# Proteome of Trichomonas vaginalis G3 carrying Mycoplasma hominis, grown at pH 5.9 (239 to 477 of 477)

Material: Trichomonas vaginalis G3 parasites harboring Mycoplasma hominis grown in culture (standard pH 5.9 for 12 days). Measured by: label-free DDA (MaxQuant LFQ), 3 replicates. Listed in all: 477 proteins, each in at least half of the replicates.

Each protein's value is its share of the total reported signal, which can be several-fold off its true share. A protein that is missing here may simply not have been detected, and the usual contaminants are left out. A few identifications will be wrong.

| Rank | Gene or accession | Protein name | Share (%) |
| --- | --- | --- | --- |
| 239 | KAI5533825.1 | 6-phosphofructokinase protein | 0.07 |
| 240 | KAI5539295.1 | aspartate aminotransferase family | 0.068 |
| 241 | KAI5553428.1 | positive regulation of ATP-dependent microtubule motor activity, plus-end-directed | 0.067 |
| 242 | KAI5484415.1 | pyruvate kinase protein | 0.067 |
| 243 | KAI5528080.1 | beta/gamma crystallin family | 0.066 |
| 244 | KAI5543080.1 | chaperonin subunit delta CCTdelta | 0.066 |
| 245 | KAI5541100.1 | 4-carboxymuconolactone decarboxylase family protein family | 0.065 |
| 246 | KAI5486032.1 | nuclear segregation protein BFR1 family | 0.064 |
| 247 | KAI5552685.1 | T-complex protein 1, beta subunit family | 0.064 |
| 248 | KAI5553770.1 | Chain H 40s Ribosomal Protein S7 | 0.063 |
| 249 | KAI5516526.1 | uridine phosphorylase protein | 0.063 |
| 250 | KAI5523525.1 | chaperonin family | 0.062 |
| 251 | KAI5504617.1 | mitochondrial transport | 0.062 |
| 252 | KAI5522855.1 | flavodoxin-like fold | 0.061 |
| 253 | KAI5525946.1 | translational elongation | 0.061 |
| 254 | KAI5539343.1 | UV excision repair protein RAD23 family | 0.061 |
| 255 | KAI5501932.1 | cell redox homeostasis | 0.061 |
| 256 | KAI5533141.1 | threonine-type endopeptidase protein | 0.061 |
| 257 | KAI5526090.1 | enolase family | 0.06 |
| 258 | KAI5547151.1 | tRNA binding | 0.06 |
| 259 | KAI5530132.1 | proton-transporting ATPase activity, rotational mechanism | 0.06 |
| 260 | KAI5553881.1 | DUF2110 family protein | 0.06 |
| 261 | KAI5542094.1 | enolase family | 0.059 |
| 262 | KAI5532028.1 | unfolded protein binding | 0.058 |
| 263 | KAI5548234.1 | barbed-end actin filament capping | 0.058 |
| 264 | KAI5533520.1 | chaperonin family | 0.057 |
| 265 | KAI5534149.1 | ribosome localization | 0.057 |
| 266 | KAI5548256.1 | protein of unknown function (DUF1846) family | 0.056 |
| 267 | KAI5487884.1 | knotted carbamoyltransferase YgeW family | 0.055 |
| 268 | KAI5544564.1 | calponin homology domain-containing protein, DDB G0272472-related family | 0.055 |
| 269 | KAI5491927.1 | adenosine deaminase family | 0.053 |
| 270 | KAI5514412.1 | chaperonin subunit eta CCTeta | 0.053 |
| 271 | KAI5540090.1 | AP complex subunit mu family | 0.052 |
| 272 | KAI5536720.1 | IscS/NifS-like protein | 0.05 |
| 273 | KAI5512217.1 | unspecified product | 0.05 |
| 274 | KAI5506272.1 | glutamine-tRNA ligase family | 0.05 |
| 275 | KAI5523955.1 | translocon-associated protein subunit alpha family | 0.05 |
| 276 | KAI5548693.1 | DNA binding | 0.049 |
| 277 | KAI5518291.1 | 2-dehydropantoate 2-reductase family | 0.048 |
| 278 | KAI5554094.1 | HSC70CB, isoform G-related family | 0.047 |
| 279 | KAI5518989.1 | nitrate, formate, iron dehydrogenase | 0.047 |
| 280 | KAI5532095.1 | DUF4097 domain-containing protein | 0.047 |
| 281 | KAI5514815.1 | protein ubiquitination | 0.046 |
| 282 | KAI5525499.1 | peptidyl-prolyl cis-trans isomerase family | 0.046 |
| 283 | KAI5508857.1 | chaperonin subunit zeta CCTzeta | 0.045 |
| 284 | KAI5490991.1 | Ser-tRNA ligase family | 0.044 |
| 285 | KAI5549760.1 | Ran GTPase binding | 0.044 |
| 286 | KAI5496942.1 | tryparedoxin peroxidase | 0.044 |
| 287 | KAI5515566.1 | Translocon-associated protein subunit alpha | 0.043 |
| 288 | KAI5489423.1 | 6-phosphogluconate dehydrogenase family | 0.043 |
| 289 | KAI5520677.1 | barbed-end actin filament capping | 0.043 |
| 290 | KAI5531040.1 | apolipoprotein family | 0.043 |
| 291 | KAI5489237.1 | 60s ribosomal protein family | 0.043 |
| 292 | KAI5541960.1 | leucyl-tRNA synthetase family | 0.043 |
| 293 | KAI5487466.1 | cell redox homeostasis | 0.043 |
| 294 | KAI5535343.1 | translation initiation factor protein | 0.043 |
| 295 | KAI5535563.1 | alanyl-tRNA synthetase | 0.042 |
| 296 | KAI5535338.1 | Reticulon-like protein | 0.042 |
| 297 | KAI5551397.1 | RNA helicase protein | 0.041 |
| 298 | KAI5519447.1 | OBG GTPASE family | 0.04 |
| 299 | KAI5553900.1 | pyruvate-flavodoxin oxidoreductase family | 0.04 |
| 300 | KAI5529604.1 | proteasome-mediated ubiquitin-dependent protein catabolic process | 0.04 |
| 301 | KAI5519924.1 | glutamine-tRNA ligase family | 0.04 |
| 302 | KAI5512436.1 | unspecified product | 0.04 |
| 303 | KAI5508957.1 | pyrophosphate-dependent phosphofructokinase TM0289 type family | 0.039 |
| 304 | KAI5513941.1 | Reticulon-like protein | 0.039 |
| 305 | KAI5492936.1 | GTPase protein | 0.038 |
| 306 | KAI5507679.1 | coronin family | 0.038 |
| 307 | KAI5489370.1 | chromo domain-like family | 0.038 |
| 308 | KAI5486387.1 | G-protein beta/gamma-subunit complex binding | 0.037 |
| 309 | KAI5493065.1 | Clan CA, family C1, cathepsin L-like cysteine peptidase | 0.037 |
| 310 | KAI5538630.1 | pyrophosphate--fructose 6-phosphate 1-phosphotransferase 2 | 0.037 |
| 311 | KAI5503554.1 | small Ras GTPase RRas | 0.037 |
| 312 | KAI5547527.1 | phosphomannomutase 45a family | 0.037 |
| 313 | KAI5540312.1 | thioredoxin peroxidase | 0.037 |
| 314 | KAI5503415.1 | GTPase protein | 0.037 |
| 315 | KAI5549816.1 | small Rab GTPase Rab11a | 0.036 |
| 316 | KAI5504171.1 | arginyl-tRNA aminoacylation | 0.036 |
| 317 | KAI5542904.1 | GTPase protein | 0.036 |
| 318 | KAI5551402.1 | proteasome subunit beta | 0.035 |
| 319 | KAI5488671.1 | synthetase family | 0.035 |
| 320 | KAI5490365.1 | oxidoreductase protein | 0.035 |
| 321 | KAI5498552.1 | acetyl-CoA hydrolase family | 0.034 |
| 322 | KAI5499794.1 | negative regulation of actin filament polymerization | 0.034 |
| 323 | KAI5525023.1 | unfolded protein binding | 0.034 |
| 324 | KAI5503037.1 | RNA binding | 0.034 |
| 325 | KAI5522447.1 | histidyl-tRNA synthetase family | 0.034 |
| 326 | KAI5551587.1 | proton-transporting ATPase activity, rotational mechanism | 0.034 |
| 327 | KAI5518550.1 | threonine-type endopeptidase protein | 0.034 |
| 328 | KAI5523301.1 | methionyl-tRNA synthetase family | 0.034 |
| 329 | KAI5516985.1 | AP65-2 adhesin / malic enzyme | 0.034 |
| 330 | KAI5518380.1 | threonine-type endopeptidase protein | 0.033 |
| 331 | KAI5547802.1 | maturation of LSU-rRNA from tricistronic rRNA transcript (SSU-rRNA, 5.8S rRNA, LSU-rRNA) | 0.033 |
| 332 | KAI5505150.1 | uridine phosphorylase family | 0.033 |
| 333 | KAI5521562.1 | negative regulation of fibroblast apoptotic process | 0.033 |
| 334 | KAI5503322.1 | isoleucine--tRNA ligase, cytoplasmic family | 0.032 |
| 335 | KAI5537498.1 | FK506 binding | 0.032 |
| 336 | KAI5503405.1 | phosphoribulokinase family protein-related protein family | 0.032 |
| 337 | KAI5538942.1 | SUN domain-containing protein | 0.032 |
| 338 | KAI5521530.1 | dynamin family | 0.032 |
| 339 | KAI5538773.1 | positive regulation of catalytic activity protein | 0.031 |
| 340 | KAI5518819.1 | glycyl-tRNA aminoacylation | 0.031 |
| 341 | KAI5549321.1 | phosphatidylinositol catabolic process | 0.031 |
| 342 | KAI5495098.1 | RNA binding | 0.031 |
| 343 | KAI5506065.1 | l-lactate dehydrogenase | 0.03 |
| 344 | KAI5493084.1 | dynamin family | 0.03 |
| 345 | KAI5519454.1 | dTDP-glucose 4,6-dehydratase protein | 0.03 |
| 346 | KAI5496683.1 | dynein light chain binding | 0.029 |
| 347 | KAI5526623.1 | A2M domain-containing protein | 0.029 |
| 348 | KAI5493799.1 | cytidine deaminase protein | 0.029 |
| 349 | KAI5535669.1 | protein ubiquitination | 0.029 |
| 350 | KAI5501476.1 | glycerol-3-phosphate catabolic process | 0.029 |
| 351 | KAI5501166.1 | Rho GDP-dissociation inhibitor protein | 0.029 |
| 352 | KAI5542929.1 | BioY family protein domain-containing protein | 0.028 |
| 353 | KAI5484451.1 | adaptor complex subunit beta family member family | 0.028 |
| 354 | KAI5531072.1 | nicotinamide riboside catabolic process | 0.028 |
| 355 | KAI5484031.1 | UDP-N-acetylglucosamine diphosphorylase protein | 0.028 |
| 356 | KAI5503403.1 | cytoskeletal anchoring | 0.027 |
| 357 | KAI5535138.1 | NTF2-like family | 0.027 |
| 358 | KAI5531514.1 | G-protein beta/gamma-subunit complex binding | 0.027 |
| 359 | KAI5550221.1 | ATP binding | 0.027 |
| 360 | KAI5529150.1 | pectin lyase-like family | 0.027 |
| 361 | KAI5503648.1 | endoribonuclease L-PSP family | 0.027 |
| 362 | KAI5490942.1 | mannose-6-phosphate receptor family | 0.027 |
| 363 | KAI5496699.1 | ATP-dependent RNA helicase DBP3 family | 0.026 |
| 364 | KAI5531230.1 | cell redox homeostasis | 0.026 |
| 365 | KAI5501754.1 | IQCJ-SCHIP1 domain-containing protein | 0.026 |
| 366 | KAI5511926.1 | vacuolar protein sorting-associated protein 32 | 0.025 |
| 367 | KAI5547523.1 | Proline-rich protein, putative | 0.025 |
| 368 | KAI5550913.1 | glucose-6-phosphate 1-dehydrogenase (G6PD) family | 0.025 |
| 369 | KAI5482049.1 | ubiquitin activating enzyme E1 family | 0.025 |
| 370 | KAI5520436.1 | adaptin, alpha/gamma/epsilon family | 0.024 |
| 371 | KAI5499806.1 | Dentin sialophosphoprotein, putative | 0.024 |
| 372 | KAI5487649.1 | ENTH domain-containing protein | 0.024 |
| 373 | KAI5506165.1 | GTPase protein | 0.024 |
| 374 | KAI5489435.1 | small Rab GTPase RabX19 | 0.024 |
| 375 | KAI5549319.1 | dynamin family | 0.024 |
| 376 | KAI5513407.1 | microtubule binding | 0.024 |
| 377 | KAI5488225.1 | eukaryotic translation initiation factor 5B family | 0.024 |
| 378 | KAI5533241.1 | glucose-6-phosphate 1-dehydrogenase (G6PD) family | 0.024 |
| 379 | KAI5512566.1 | pyruvate-flavodoxin oxidoreductase family | 0.023 |
| 380 | KAI5547951.1 | negative regulation of ER-associated ubiquitin-dependent protein catabolic process | 0.023 |
| 381 | KAI5532094.1 | structural constituent of ribosome | 0.023 |
| 382 | KAI5515235.1 | hippo signaling | 0.023 |
| 383 | KAI5552828.1 | vacuolar protein sorting-associated protein 35 family | 0.023 |
| 384 | KAI5531173.1 | actin filament capping | 0.023 |
| 385 | KAI5516743.1 | putrescine biosynthetic process from ornithine | 0.022 |
| 386 | KAI5553268.1 | small Rab GTPase RabA6 | 0.022 |
| 387 | KAI5507493.1 | Ankyrin repeat family | 0.022 |
| 388 | KAI5530462.1 | phosphorylase superfamily | 0.022 |
| 389 | KAI5524824.1 | barbed-end actin filament capping | 0.021 |
| 390 | KAI5533811.1 | protein ubiquitination | 0.021 |
| 391 | KAI5523445.1 | eukaryotic translation initiation factor 2 subunit 3 family member family | 0.021 |
| 392 | KAI5552760.1 | F-BAR domain-containing protein | 0.021 |
| 393 | KAI5547022.1 | 26S proteasome regulatory subunit family | 0.021 |
| 394 | KAI5542934.1 | tubulin complex assembly | 0.02 |
| 395 | KAI5527190.1 | Tegument protein UL37 | 0.02 |
| 396 | KAI5497243.1 | 26S proteasome regulatory subunit family | 0.02 |
| 397 | KAI5531214.1 | rubrerythrin family | 0.02 |
| 398 | KAI5533836.1 | phenylalanyl-tRNA synthetase beta chain and leucine-rich repeat-containing protein 47 family | 0.019 |
| 399 | KAI5508751.1 | cysteine synthase family protein domain-containing protein | 0.019 |
| 400 | KAI5512493.1 | GTPase protein | 0.019 |
| 401 | KAI5486577.1 | thioredoxin-disulfide reductase protein | 0.019 |
| 402 | KAI5486904.1 | phosphoglucosamine mutase family | 0.019 |
| 403 | KAI5535088.1 | 26S proteasome regulatory subunit family | 0.019 |
| 404 | KAI5484300.1 | APP-BP1 (amyloid precursor protein-binding protein 1) family protein family | 0.018 |
| 405 | KAI5533444.1 | I/LWEQ domain family | 0.018 |
| 406 | KAI5532012.1 | Serine/threonine protein phosphatase PP1-gamma catalytic subunit | 0.018 |
| 407 | KAI5496094.1 | heteropolysaccharide binding | 0.018 |
| 408 | KAI5484036.1 | EF1 alpha-like protein eukaryotic release factor 3, GTPase subunit | 0.018 |
| 409 | KAI5500004.1 | biological adhesion protein | 0.018 |
| 410 | KAI5551540.1 | heat shock protein 70kDa family | 0.018 |
| 411 | KAI5518075.1 | sulfite reductase (ferredoxin) protein | 0.018 |
| 412 | KAI5535342.1 | AP complex subunit mu family | 0.017 |
| 413 | KAI5516238.1 | lysyl-tRNA aminoacylation | 0.017 |
| 414 | KAI5522619.1 | endoplasmic reticulum-plasma membrane tethering | 0.017 |
| 415 | KAI5490452.1 | F-box only protein family | 0.017 |
| 416 | KAI5537945.1 | adaptor complex subunit beta family member family | 0.017 |
| 417 | KAI5525600.1 | Clan MA, family M3, oligopeptidase A-like metallopeptidase | 0.016 |
| 418 | KAI5533431.1 | Golgi to endosome transport | 0.016 |
| 419 | KAI5500523.1 | ATP binding | 0.016 |
| 420 | KAI5511954.1 | guanine deglycation, methylglyoxal removal | 0.016 |
| 421 | KAI5519908.1 | granule-bound starch synthase 1, chloroplastic/amyloplastic family | 0.016 |
| 422 | KAI5522751.1 | unspecified product | 0.015 |
| 423 | KAI5529331.1 | UTP--glucose-1-phosphate uridylyltransferase family | 0.015 |
| 424 | KAI5517291.1 | translation initiation factor protein | 0.015 |
| 425 | KAI5523908.1 | mannose-1-phosphate guanylyltransferase protein | 0.015 |
| 426 | KAI5518614.1 | 26S proteasome non-ATPase regulatory subunit family | 0.015 |
| 427 | KAI5521263.1 | unfolded protein binding | 0.015 |
| 428 | KAI5487600.1 | ATP-binding transport protein-related, ribosomal subunit binding family | 0.015 |
| 429 | KAI5511481.1 | MIP02973P family | 0.014 |
| 430 | KAI5494771.1 | response to heat | 0.014 |
| 431 | KAI5548289.1 | long chain fatty acid--CoA ligase family | 0.014 |
| 432 | KAI5487444.1 | hydroxypyruvate reductase protein | 0.014 |
| 433 | KAI5542387.1 | ProRS/YbaK prolyl-tRNA synthetase family protein | 0.014 |
| 434 | KAI5531762.1 | Golgi to endosome transport | 0.014 |
| 435 | KAI5536920.1 | small GTPase mediated signal transduction | 0.014 |
| 436 | KAI5529639.1 | leishmanolysin-like peptidase family | 0.014 |
| 437 | KAI5534137.1 | proteasome subunit alpha/beta family | 0.013 |
| 438 | KAI5497456.1 | ST1585-like MBL-fold domain-containing protein | 0.013 |
| 439 | KAI5499109.1 | Chain U Ribosomal Protein S10p/S20e | 0.013 |
| 440 | KAI5533756.1 | Cullin family | 0.013 |
| 441 | KAI5541979.1 | purine nucleosidase protein | 0.013 |
| 442 | KAI5517512.1 | ribosomal protein S14 | 0.013 |
| 443 | KAI5539180.1 | clathrin binding | 0.013 |
| 444 | KAI5524332.1 | mitochondrial-type HSP70 | 0.012 |
| 445 | KAI5530282.1 | leucine-rich repeat, isoform f-related family | 0.012 |
| 446 | KAI5485506.1 | GTPase activator protein | 0.012 |
| 447 | KAI5520433.1 | GTPase protein | 0.011 |
| 448 | KAI5532206.1 | Plectin, putative | 0.011 |
| 449 | KAI5547839.1 | endoplasmic reticulum signal peptide binding | 0.011 |
| 450 | KAI5523095.1 | COMM domain containing protein 3 domain-containing protein | 0.011 |
| 451 | KAI5485285.1 | SNARE fusion complex family | 0.011 |
| 452 | KAI5554062.1 | ribosome binding | 0.01 |
| 453 | KAI5497742.1 | formin homology 2 family member family | 0.01 |
| 454 | KAI5518172.1 | STKc OSR1 SPAK domain-containing protein | 0.01 |
| 455 | KAI5533218.1 | cysteine biosynthetic process from serine | 0.01 |
| 456 | KAI5507329.1 | glucokinase family | 0.01 |
| 457 | KAI5512057.1 | protein folding | 0.0099 |
| 458 | KAI5503360.1 | prostaglandin-E synthase protein | 0.0095 |
| 459 | KAI5530024.1 | ribulose-phosphate 3-epimerase protein | 0.009 |
| 460 | KAI5493149.1 | UDP-glucose 4-epimerase family | 0.0086 |
| 461 | KAI5521253.1 | 26S proteasome regulatory subunit family | 0.0082 |
| 462 | KAI5526398.1 | T9SS type A sorting domain-containing protein | 0.0081 |
| 463 | KAI5541928.1 | heat shock protein 70kDa family | 0.0079 |
| 464 | KAI5518998.1 | dimethylhistidine N-methyltransferase protein | 0.0078 |
| 465 | KAI5487023.1 | vesicle docking involved in exocytosis | 0.0077 |
| 466 | KAI5516513.1 | Protein MNN4 | 0.0074 |
| 467 | KAI5486406.1 | F-BAR domain-containing protein | 0.0073 |
| 468 | KAI5527409.1 | NUBPL iron-transfer P-loop NTPase (ParA) family | 0.0071 |
| 469 | KAI5519123.1 | armadillo (ARM) repeat-containing protein family | 0.007 |
| 470 | KAI5512497.1 | VPS9 domain family | 0.0068 |
| 471 | KAI5497308.1 | F-box only protein family | 0.0056 |
| 472 | KAI5541316.1 | A-type inclusion protein-related family | 0.0056 |
| 473 | KAI5549123.1 | structural constituent of nuclear pore | 0.0054 |
| 474 | KAI5529140.1 | small Rab GTPase RabX8 | 0.0052 |
| 475 | KAI5543111.1 | translation initiation factor protein | 0.0051 |
| 476 | KAI5542391.1 | G-protein beta/gamma-subunit complex binding | 0.004 |
| 477 | KAI5525865.1 | I/LWEQ domain family | 0.0017 |